# Drosophila melanogaster betaggt-I – Geranylgeranyl transferase type-1 subunit beta

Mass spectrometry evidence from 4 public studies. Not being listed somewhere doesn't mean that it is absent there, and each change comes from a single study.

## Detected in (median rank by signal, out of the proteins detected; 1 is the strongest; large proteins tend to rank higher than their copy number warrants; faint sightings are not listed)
S2R+ cells [rank 1900 of 4200 (1 study)]
midgut [rank 1600 of 2400 (1 study)]
prepupa [rank 4300 of 6900 (1 study)]

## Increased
dissected guts of adult male Drosophila melanogaster; P. entomophila infection (6 h) vs uninfected: 1.7-fold (n=5)
dissected guts of adult male Drosophila melanogaster; P. entomophila infection (16 h) vs uninfected: 1.5-fold (n=5)
dissected guts of adult female Drosophila melanogaster; P. entomophila infection (16 h) vs uninfected: 2.3-fold (n=5)